**Serum amino acids and amines in Apc Min/+ mice fed minced-pork-supplemented chow versus plain chow**

Female Apc Min/+ mice, a model of inherited intestinal tumour formation caused by an Apc mutation, were fed for 8 weeks either plain AIN76 chow or chow in which 15% was freeze-dried unprocessed minced pork. Fasting serum from the end of the feeding period was measured with a targeted amino acid and biogenic amine panel.

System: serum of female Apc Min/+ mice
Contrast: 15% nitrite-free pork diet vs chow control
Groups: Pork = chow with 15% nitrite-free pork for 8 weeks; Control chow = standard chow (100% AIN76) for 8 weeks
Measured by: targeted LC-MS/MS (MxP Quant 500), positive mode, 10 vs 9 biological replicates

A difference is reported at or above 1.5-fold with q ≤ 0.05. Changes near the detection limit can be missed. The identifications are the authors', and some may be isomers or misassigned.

Of 55 compounds compared, 2 were higher and 1 lower in “Pork” than in “Control chow”.

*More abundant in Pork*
trans-4-Hydroxyproline — 2×, 9/10 agree
1-Methylhistidine — 1.7×, 10/10 agree

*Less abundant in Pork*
Kynurenine — 1.7×, 10/10 agree

Hydroxyproline and 1-methylhistidine are markers of dietary collagen and of meat dipeptides, so their rise mostly reflects what the mice ate. Kynurenine, a tryptophan breakdown product, is lower with pork.